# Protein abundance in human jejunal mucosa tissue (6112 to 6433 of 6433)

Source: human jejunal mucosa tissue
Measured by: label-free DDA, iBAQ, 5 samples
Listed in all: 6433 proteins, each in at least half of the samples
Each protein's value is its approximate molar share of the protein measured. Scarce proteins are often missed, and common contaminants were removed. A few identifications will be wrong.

| gene | protein id | amount (ppm) | found in |
| --- | --- | --- | --- |
| GPC4 | O75487 | 0.53 | 3/5 |
| CDC123 | O75794 | 0.52 | 3/5 |
| EXT1 | Q16394 | 0.52 | 5/5 |
| HDAC7 | Q8WUI4 | 0.51 | 4/5 |
| CAMKK2 | Q96RR4 | 0.51 | 3/5 |
| ITGAE | P38570 | 0.51 | 4/5 |
| SEC14L1 | Q92503 | 0.51 | 3/5 |
| TPCN1 | Q9ULQ1 | 0.51 | 3/5 |
| ZNFX1 | Q9P2E3 | 0.51 | 5/5 |
| TTPAL | Q9BTX7 | 0.51 | 3/5 |
| UBR3 | Q6ZT12 | 0.51 | 5/5 |
| SOCS6 | O14544 | 0.51 | 3/5 |
| SPECC1 | Q5M775 | 0.5 | 4/5 |
| CUL9 | Q8IWT3 | 0.5 | 3/5 |
| LRRC8E | Q6NSJ5 | 0.5 | 4/5 |
| DCAF10 | Q5QP82 | 0.5 | 3/5 |
| Vsnl1 | P62761 | 0.5 | 3/5 |
| Ncs1 | Q8BNY6 | 0.5 | 4/5 |
| HIRA | P54198 | 0.5 | 4/5 |
| SETDB1 | Q15047 | 0.5 | 4/5 |
| EHMT2 | Q96KQ7 | 0.49 | 4/5 |
| Mtmr9 | Q9Z2D0 | 0.49 | 4/5 |
| USP6NL | Q92738 | 0.49 | 4/5 |
| CASTOR1 | Q8WTX7 | 0.49 | 3/5 |
| PREPL | Q4J6C6 | 0.49 | 3/5 |
| CAPN13 | Q6MZZ7 | 0.49 | 4/5 |
| VPS41 | P49754 | 0.48 | 4/5 |
| SMARCC1 | Q92922 | 0.48 | 5/5 |
| Bnip3l | Q9Z2F7 | 0.48 | 3/5 |
| FANCG | O15287 | 0.48 | 3/5 |
| LRP8 | Q14114 | 0.48 | 3/5 |
| CDH13 | P55290 | 0.48 | 3/5 |
| TUBGCP4 | Q9UGJ1 | 0.48 | 4/5 |
| MIDEAS | Q6PJG2 | 0.48 | 3/5 |
| PAXIP1 | Q6ZW49 | 0.48 | 3/5 |
| DDX60L | Q5H9U9 | 0.48 | 5/5 |
| DOCK8 | Q8NF50 | 0.48 | 5/5 |
| NPRL3 | Q12980 | 0.48 | 3/5 |
| TRIM5 | Q9C035 | 0.47 | 3/5 |
| MORC2 | Q9Y6X9 | 0.47 | 3/5 |
| ZNF346 | Q9UL40 | 0.47 | 3/5 |
| TENT4B | Q8NDF8 | 0.47 | 3/5 |
| TP53BP2 | Q13625 | 0.46 | 3/5 |
| TOP2A | P11388 | 0.46 | 5/5 |
| MAP1B | P46821 | 0.46 | 5/5 |
| CHM | P24386 | 0.46 | 3/5 |
| NAA16 | Q6N069 | 0.46 | 4/5 |
| HIP1 | O00291 | 0.46 | 4/5 |
| TTL | Q8NG68 | 0.46 | 3/5 |
| PLA2G4C | Q9UP65 | 0.46 | 3/5 |
| REPIN1 | Q9BWE0 | 0.45 | 3/5 |
| Slc25a23 | Q6GQS1 | 0.45 | 3/5 |
| PARD3 | Q8TEW0 | 0.45 | 3/5 |
| Ints11 | Q9CWS4 | 0.45 | 3/5 |
| TFB2M | Q9H5Q4 | 0.45 | 3/5 |
| RB1 | P06400 | 0.45 | 3/5 |
| ATM | Q13315 | 0.45 | 4/5 |
| CPM | P14384 | 0.45 | 3/5 |
| TARS3 | A2RTX5 | 0.45 | 4/5 |
| PBK | Q96KB5 | 0.45 | 3/5 |
| FILIP1L | Q4L180 | 0.45 | 4/5 |
| NOS2 | P35228 | 0.44 | 3/5 |
| Slu7 | Q8BHJ9 | 0.44 | 3/5 |
| SPECC1L | Q69YQ0 | 0.44 | 4/5 |
| PFKFB3 | Q16875 | 0.44 | 3/5 |
| GCC1 | Q96CN9 | 0.44 | 4/5 |
| Nab2 | Q61127 | 0.44 | 3/5 |
| Nsa2 | Q9CR47 | 0.44 | 3/5 |
| TUBGCP6 | Q96RT7 | 0.44 | 4/5 |
| SPTY2D1 | Q68D10 | 0.44 | 3/5 |
| POP4 | O95707 | 0.44 | 3/5 |
| ITGAM | P11215 | 0.44 | 4/5 |
| ZC3H13 | Q5T200 | 0.44 | 5/5 |
| UTP6 | Q9NYH9 | 0.43 | 4/5 |
| Dnm3 | Q8BZ98 | 0.43 | 3/5 |
| FBXW11/BTRC | Q9UKB1 | 0.43 | 3/5 |
| NFXL1 | Q6ZNB6 | 0.43 | 4/5 |
| NAF1 | Q96HR8 | 0.43 | 3/5 |
| STAMBPL1 | Q96FJ0 | 0.43 | 3/5 |
| DHX32 | Q7L7V1 | 0.43 | 3/5 |
| ANAPC5 | Q9UJX4 | 0.42 | 4/5 |
| TRIM24 | O15164 | 0.42 | 4/5 |
| URB1 | O60287 | 0.42 | 5/5 |
| TGFBRAP1 | Q8WUH2 | 0.42 | 3/5 |
| ADRA2A | P08913 | 0.42 | 3/5 |
| EIF4ENIF1 | Q9NRA8 | 0.41 | 4/5 |
| ACAP1 | Q15027 | 0.41 | 4/5 |
| NSRP1 | Q9H0G5 | 0.41 | 3/5 |
| MTSS2 | Q765P7 | 0.41 | 3/5 |
| CEP164 | Q9UPV0 | 0.41 | 3/5 |
| Sez6l2 | Q4V9Z5 | 0.4 | 3/5 |
| DDX10 | Q13206 | 0.4 | 4/5 |
| EPHA2 | P29317 | 0.4 | 4/5 |
| WDR20 | Q8TBZ3 | 0.4 | 3/5 |
| RPUSD4 | Q96CM3 | 0.4 | 3/5 |
| SPC24 | Q8NBT2 | 0.39 | 3/5 |
| CHD2 | O14647 | 0.39 | 4/5 |
| ATF2 | P15336 | 0.39 | 3/5 |
| ADSS1 | Q8N142 | 0.39 | 3/5 |
| PIK3AP1 | Q6ZUJ8 | 0.39 | 3/5 |
| TCF20 | Q9UGU0 | 0.39 | 4/5 |
| ENPP1 | P22413 | 0.38 | 3/5 |
| SLC34A2 | O95436 | 0.38 | 4/5 |
| BCAP29 | Q9UHQ4 | 0.38 | 3/5 |
| TMEM39B | Q9GZU3 | 0.38 | 3/5 |
| TECPR1 | Q7Z6L1 | 0.38 | 3/5 |
| PRMT7 | Q9NVM4 | 0.38 | 3/5 |
| TMEM51 | Q9NW97 | 0.38 | 4/5 |
| OTUD4 | Q01804 | 0.38 | 4/5 |
| BICD2 | Q8TD16 | 0.38 | 4/5 |
| POLR3A | O14802 | 0.38 | 5/5 |
| DUSP11 | O75319 | 0.38 | 3/5 |
| ABCC1 | P33527 | 0.37 | 5/5 |
| INTS4 | Q96HW7 | 0.37 | 5/5 |
| NCAPG | Q9BPX3 | 0.37 | 5/5 |
| STIM2 | Q9P246 | 0.37 | 3/5 |
| POP1 | Q99575 | 0.36 | 4/5 |
| KIF16B | Q96L93 | 0.36 | 5/5 |
| ABL1 | P00519 | 0.36 | 3/5 |
| SP110 | Q9HB58 | 0.36 | 3/5 |
| TMOD2 | Q9NZR1 | 0.36 | 3/5 |
| XRCC1 | P18887 | 0.36 | 3/5 |
| MIB2 | Q96AX9 | 0.36 | 4/5 |
| Brd9 | Q3UQU0 | 0.36 | 3/5 |
| RAP1GAP | P47736 | 0.35 | 3/5 |
| LIPH | Q8WWY8 | 0.35 | 4/5 |
| IGSF8 | Q969P0 | 0.35 | 3/5 |
| TYK2 | P29597 | 0.35 | 3/5 |
| BRF1 | Q92994 | 0.35 | 3/5 |
| LRRC8A | Q8IWT6 | 0.35 | 3/5 |
| ERC1 | Q8IUD2 | 0.35 | 5/5 |
| TFAP4 | Q01664 | 0.34 | 3/5 |
| MYO9B | Q13459 | 0.34 | 5/5 |
| GRB10 | Q13322 | 0.34 | 3/5 |
| MTR | Q99707 | 0.34 | 5/5 |
| GSTCD | Q8NEC7 | 0.34 | 3/5 |
| POMK | Q9H5K3 | 0.33 | 3/5 |
| BTN2A1 | Q7KYR7 | 0.33 | 4/5 |
| HAUS6 | Q7Z4H7 | 0.33 | 3/5 |
| MNT | Q99583 | 0.33 | 3/5 |
| RBM19 | Q9Y4C8 | 0.32 | 4/5 |
| WDR6 | Q9NNW5 | 0.32 | 4/5 |
| EP400 | Q96L91 | 0.32 | 4/5 |
| ZFYVE26 | Q68DK2 | 0.32 | 4/5 |
| TRIM29 | Q14134 | 0.32 | 3/5 |
| WDHD1 | O75717 | 0.32 | 3/5 |
| CACTIN | Q8WUQ7 | 0.31 | 3/5 |
| UTP20 | O75691 | 0.31 | 5/5 |
| CLEC16A | Q2KHT3 | 0.31 | 3/5 |
| ANAPC4 | Q9UJX5 | 0.31 | 5/5 |
| SYNJ1 | O43426 | 0.31 | 3/5 |
| SCAF1 | Q9H7N4 | 0.31 | 4/5 |
| DHX34 | Q14147 | 0.31 | 4/5 |
| NRDE2 | Q9H7Z3 | 0.31 | 4/5 |
| SFI1 | A8K8P3 | 0.31 | 4/5 |
| ADH1A | P07327 | 0.31 | 3/5 |
| CC2D1B | Q5T0F9 | 0.31 | 4/5 |
| UGCG | Q16739 | 0.3 | 3/5 |
| Pik3ca | P42337 | 0.3 | 3/5 |
| BAIAP2 | Q9UQB8 | 0.3 | 3/5 |
| SBF2 | Q86WG5 | 0.3 | 4/5 |
| CCNT1 | O60563 | 0.3 | 3/5 |
| CTTNBP2NL | Q9P2B4 | 0.3 | 4/5 |
| PTPRG | P23470 | 0.29 | 4/5 |
| MELTF | P08582 | 0.29 | 3/5 |
| SNX13 | Q9Y5W8 | 0.29 | 3/5 |
| ENTPD6 | O75354 | 0.29 | 3/5 |
| PIEZO1 | Q92508 | 0.29 | 3/5 |
| MIGA1 | Q8NAN2 | 0.29 | 4/5 |
| CENPC | Q03188 | 0.29 | 3/5 |
| NLRP2 | Q9NX02 | 0.28 | 3/5 |
| UBE3B | Q7Z3V4 | 0.28 | 5/5 |
| SDE2 | Q6IQ49 | 0.28 | 3/5 |
| ZNF592 | Q92610 | 0.28 | 3/5 |
| PROM1 | O43490 | 0.28 | 3/5 |
| PRAG1 | Q86YV5 | 0.27 | 3/5 |
| LARP4 | Q71RC2 | 0.27 | 5/5 |
| DOCK10 | Q96BY6 | 0.27 | 5/5 |
| MAP3K4 | Q9Y6R4 | 0.27 | 5/5 |
| NEDD1 | Q8NHV4 | 0.27 | 3/5 |
| SPAG1 | Q07617 | 0.27 | 4/5 |
| TTC27 | Q6P3X3 | 0.27 | 4/5 |
| ZMYND8 | Q9ULU4 | 0.27 | 4/5 |
| COL3A1 | P02461 | 0.26 | 3/5 |
| NVL | O15381 | 0.26 | 3/5 |
| ARFGEF3 | Q5TH69 | 0.26 | 4/5 |
| PHF14 | O94880 | 0.26 | 4/5 |
| LRCH1 | Q9Y2L9 | 0.25 | 3/5 |
| NF2 | P35240 | 0.25 | 3/5 |
| MICAL3 | Q7RTP6 | 0.25 | 4/5 |
| RREB1 | Q92766 | 0.25 | 3/5 |
| TSC2 | P49815 | 0.25 | 4/5 |
| POLG | P54098 | 0.25 | 3/5 |
| ARHGEF18 | Q6ZSZ5 | 0.25 | 3/5 |
| MADD | Q8WXG6 | 0.25 | 3/5 |
| PLIN4 | Q96Q06 | 0.25 | 4/5 |
| AFAP1 | Q8N556 | 0.25 | 4/5 |
| RBBP6 | Q7Z6E9 | 0.25 | 3/5 |
| TACC2 | O95359 | 0.25 | 5/5 |
| SMARCAD1 | Q9H4L7 | 0.24 | 3/5 |
| DENND5B | Q6ZUT9 | 0.24 | 4/5 |
| GIGYF1 | O75420 | 0.24 | 3/5 |
| INTS10 | Q9NVR2 | 0.24 | 3/5 |
| SUGP2 | Q8IX01 | 0.24 | 3/5 |
| NEK3 | P51956 | 0.24 | 3/5 |
| MAP3K20 | Q9NYL2 | 0.24 | 3/5 |
| FER1L6 | Q2WGJ9 | 0.24 | 5/5 |
| RIN3 | Q8TB24 | 0.23 | 3/5 |
| ZNF800 | Q2TB10 | 0.23 | 4/5 |
| GMPR | P36959 | 0.23 | 3/5 |
| FAM210B | Q96KR6 | 0.23 | 3/5 |
| FGD5 | Q6ZNL6 | 0.23 | 3/5 |
| ANLN | Q9NQW6 | 0.22 | 3/5 |
| HMCN2 | Q8NDA2 | 0.22 | 3/5 |
| Wwp2 | Q9DBH0 | 0.22 | 3/5 |
| MORC3 | Q14149 | 0.22 | 4/5 |
| MTMR6 | Q9Y217 | 0.22 | 3/5 |
| USP34 | Q70CQ2 | 0.22 | 4/5 |
| CIC | Q96RK0 | 0.22 | 3/5 |
| ATRX | P46100 | 0.22 | 5/5 |
| EIF2AK4 | Q9P2K8 | 0.22 | 4/5 |
| GPS2 | Q13227 | 0.22 | 3/5 |
| SUCO | Q9UBS9 | 0.21 | 5/5 |
| FAM135A | Q9P2D6 | 0.21 | 4/5 |
| MDN1 | Q9NU22 | 0.21 | 5/5 |
| IGSF3 | O75054 | 0.21 | 3/5 |
| F10 | P00742 | 0.21 | 3/5 |
| BRD1 | O95696 | 0.21 | 4/5 |
| WAC | Q9BTA9 | 0.21 | 3/5 |
| DOCK9 | Q9BZ29 | 0.21 | 3/5 |
| BAZ1A | Q9NRL2 | 0.21 | 4/5 |
| EPSTI1 | Q96J88 | 0.21 | 3/5 |
| KIFAP3 | Q92845 | 0.2 | 3/5 |
| SPG11 | Q96JI7 | 0.2 | 4/5 |
| SMARCAL1 | Q9NZC9 | 0.2 | 3/5 |
| MYCBP2 | O75592 | 0.2 | 5/5 |
| PTCD1 | O75127 | 0.2 | 3/5 |
| PIK3C2B | O00750 | 0.2 | 3/5 |
| CEP170 | Q5SW79 | 0.2 | 4/5 |
| USP25 | Q9UHP3 | 0.19 | 3/5 |
| SMC5 | Q8IY18 | 0.19 | 4/5 |
| TUT7 | Q5VYS8 | 0.19 | 4/5 |
| ATAD3B | Q5T9A4 | 0.19 | 3/5 |
| LIG4 | P49917 | 0.19 | 3/5 |
| WIZ | O95785 | 0.19 | 3/5 |
| AHNAK2 | Q8IVF2 | 0.19 | 4/5 |
| Prdm10 | Q3UTQ7 | 0.19 | 3/5 |
| KIF23 | Q02241 | 0.19 | 3/5 |
| DEPDC5 | O75140 | 0.18 | 3/5 |
| MAGI3 | Q5TCQ9 | 0.18 | 4/5 |
| SIPA1L1 | O43166 | 0.18 | 4/5 |
| CMSS1 | Q9BQ75 | 0.18 | 3/5 |
| TYW1/TYW1B | Q9NV66 | 0.18 | 3/5 |
| CMTR2 | Q8IYT2 | 0.18 | 4/5 |
| CACNA2D1 | P54289 | 0.18 | 3/5 |
| SCAP | Q12770 | 0.18 | 3/5 |
| ATAT1 | Q5SQI0 | 0.17 | 3/5 |
| ANK2 | Q01484 | 0.17 | 4/5 |
| KIF3A | Q9Y496 | 0.17 | 3/5 |
| ARID1B | Q8NFD5 | 0.17 | 3/5 |
| TASOR | Q9UK61 | 0.17 | 4/5 |
| TONSL | Q96HA7 | 0.17 | 3/5 |
| SOX13 | Q9UN79 | 0.17 | 4/5 |
| WDFY4 | Q6ZS81 | 0.17 | 4/5 |
| TAF1L | Q8IZX4 | 0.17 | 4/5 |
| ATAD2 | Q6PL18 | 0.16 | 4/5 |
| PMS2 | P54278 | 0.16 | 4/5 |
| AOX1 | Q06278 | 0.16 | 3/5 |
| ERCC3 | P19447 | 0.16 | 3/5 |
| GLE1 | Q53GS7 | 0.16 | 3/5 |
| KIDINS220 | Q9ULH0 | 0.16 | 4/5 |
| SAMD9L | Q8IVG5 | 0.16 | 3/5 |
| TBC1D30 | Q9Y2I9 | 0.16 | 3/5 |
| DMXL2 | Q8TDJ6 | 0.16 | 4/5 |
| BLTP2 | Q14667 | 0.15 | 3/5 |
| SRR | Q9GZT4 | 0.15 | 3/5 |
| DDX51 | Q8N8A6 | 0.15 | 4/5 |
| BPTF | Q12830 | 0.15 | 5/5 |
| TRANK1 | O15050 | 0.15 | 5/5 |
| SETX | Q7Z333 | 0.15 | 4/5 |
| ADCY9 | O60503 | 0.14 | 3/5 |
| MKI67 | P46013 | 0.14 | 4/5 |
| HPS5 | Q9UPZ3 | 0.14 | 3/5 |
| WASHC2C | Q9Y4E1 | 0.14 | 4/5 |
| NOM1 | Q5C9Z4 | 0.14 | 3/5 |
| RAI1 | Q7Z5J4 | 0.14 | 4/5 |
| FNDC3B | Q53EP0 | 0.14 | 3/5 |
| BLTP3B | A0JNW5 | 0.13 | 3/5 |
| ZMYM2 | Q9UBW7 | 0.13 | 3/5 |
| SREBF1 | P36956 | 0.13 | 3/5 |
| NCAPD3 | P42695 | 0.13 | 3/5 |
| UHRF1 | Q96T88 | 0.13 | 3/5 |
| KIF14 | Q15058 | 0.13 | 3/5 |
| PTAR1 | Q7Z6K3 | 0.13 | 3/5 |
| GALNT5 | Q7Z7M9 | 0.12 | 3/5 |
| TSC1 | Q92574 | 0.12 | 5/5 |
| RIF1 | Q5UIP0 | 0.12 | 4/5 |
| CEP131 | Q9UPN4 | 0.11 | 3/5 |
| DAAM1 | Q9Y4D1 | 0.1 | 3/5 |
| CDKAL1 | Q5VV42 | 0.1 | 3/5 |
| ZFPM1 | Q8IX07 | 0.1 | 3/5 |
| LZTR1 | Q8N653 | 0.094 | 3/5 |
| SPTBN2 | O15020 | 0.094 | 4/5 |
| MMRN2 | Q9H8L6 | 0.094 | 3/5 |
| MMP2 | P08253 | 0.084 | 3/5 |
| SRGAP2 | O75044 | 0.079 | 3/5 |
| MTUS1 | Q9ULD2 | 0.079 | 3/5 |
| TEX2 | Q8IWB9 | 0.077 | 3/5 |
| PCNT | O95613 | 0.071 | 3/5 |
| USP16 | Q9Y5T5 | 0.068 | 3/5 |
| MAST2 | Q6P0Q8 | 0.067 | 3/5 |
| ANKRD11 | Q6UB99 | 0.065 | 4/5 |
| PREX1 | Q8TCU6 | 0.06 | 3/5 |
| UCKL1 | Q9NWZ5 | 0.055 | 3/5 |
| BOD1L1 | Q8NFC6 | 0.054 | 3/5 |
| FAM117B | Q6P1L5 | 0.053 | 3/5 |
| MED13 | Q9UHV7 | 0.047 | 3/5 |
| Srgap1 | Q91Z69 | 0.047 | 3/5 |
| HERC1 | Q15751 | 0.041 | 5/5 |
| CEMIP | Q8WUJ3 | 0.031 | 3/5 |
| CIZ1 | Q9ULV3 | 0.03 | 3/5 |
| NCOR2 | Q9Y618 | 0.023 | 3/5 |